Taf8 Transcription initiation factor TFIID subunit 8, Mus musculus

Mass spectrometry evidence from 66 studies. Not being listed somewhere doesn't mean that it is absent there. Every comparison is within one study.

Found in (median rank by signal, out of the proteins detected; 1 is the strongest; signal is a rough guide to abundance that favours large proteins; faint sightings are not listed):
• CGR8 cells; #1600 of 6000 (1 study)
• glomerulus; #3200 of 7400 (2 studies, 2100 to 4300)
• spermatocytes; #3300 of 7000 (1 study)
• pancreatic epithelial cells; #2900 of 5400 (1 study)
• round spermatids; #3400 of 7000 (1 study)
• NIH-3T3 cells; #3200 of 6200 (2 studies, 2600 to 3800)
• Hepa 1-6 cells; #3200 of 6100 (2 studies, 3100 to 3300)
• embryonic stem cells; #3200 of 6100 (11 studies, middle half 3000 to 3700)
• embryonic fibroblasts; #3800 of 8400 (2 studies, 2400 to 5200)
• activated B cells; #3700 of 7800 (2 studies, 3200 to 4200)
• lung; #3500 of 6500 (2 studies, 1700 to 5300)
• full-grown oocytes; #2800 of 4200 (1 study)
• BMA3.1A7 cells; #3300 of 5500 (1 study)
• microglia; #4100 of 8300 (2 studies, 4000 to 4300)
• mini-oocytes; #3600 of 6000 (1 study)
• CD4+ T cells; #3900 of 6600 (4 studies, 3400 to 4100)
• pancreatic cancer cells; #4100 of 7100 (1 study)
• Th2 cells; #4300 of 7200 (1 study)
• neural progenitor cells; #4100 of 6300 (1 study)
• CD8+ T cells; #4300 of 6800 (8 studies, middle half 3700 to 4500)
• retina; #4500 of 7700 (1 study)
• B cells; #4100 of 6000 (1 study)
• γδT17 cells; #4200 of 6100 (1 study)
• T cells; #4400 of 6500 (2 studies, 4100 to 4700)
• blood progenitor cells; #5000 of 8300 (1 study)
• spermatogonia; #4800 of 7300 (1 study)
• spleen; #5300 of 8600 (2 studies, 4900 to 5700)
• spinal cord stem cell cultures; #5100 of 7700 (1 study)
• hepatoma cells; #5500 of 8600 (1 study)
• thymus; #5400 of 7900 (2 studies, 5200 to 5500)
• testis; #5600 of 8600 (3 studies, 3000 to 5700)

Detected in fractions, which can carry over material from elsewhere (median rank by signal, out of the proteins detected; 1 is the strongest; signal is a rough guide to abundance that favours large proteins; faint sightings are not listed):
• embryonic stem cells, nucleus; #850 of 3100 (1 study)

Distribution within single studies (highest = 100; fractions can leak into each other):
• microglia 100, BV-2 cells 19
• fractions of neural stem cells: nucleus 100, whole 38, cytosol 28

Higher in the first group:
• Ant2 knockout vs wild type — CD8 T cells from spleen of mice — quantified only in Ant2 knockout (n=5)
• CRM12 C. rodentium-attached cells (6 dpi) vs uninfected — EpCAM+ colonic epithelial cells sorted from distal colon of C57BL/6 mice — 1.4× (n=3)
• wild-type Citrobacter rodentium infection vs uninfected — intestinal epithelial cells isolated from the colon of mice — 1.3× (n=2)
• Tmed6 knockdown vs control — mouse MIN6 pancreatic beta-cells — 1.8× (n=4)

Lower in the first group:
• CD3/CD28 activation for 48 h vs non-stimulated, empty vector — primary CD4+ T cells from mice transduced with an empty vector — 1.6× (n=4)
• 4 weeks vs 1 week of age — kidney of C57BL/6J mice — 3.3× (n=10)
• beta-cell Vps41 knockout vs floxed control — pancreatic islets of female mice — 3.3× (n=3)

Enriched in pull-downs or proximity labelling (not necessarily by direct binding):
• BRD2 (anti-mAID) pull-down vs IgG control — anti-mAID pull-downs from nuclear extracts of mouse embryonic stem cells with endogenous BRD2-mAID-V5 — quantified only in BRD2 pull-down (n=3)

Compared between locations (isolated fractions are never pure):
• nucleus vs whole cell input — mouse neural stem cells — 2.7× higher (n=4)
• nucleus vs cytosol — mouse neural stem cells — 3.5× higher (n=4)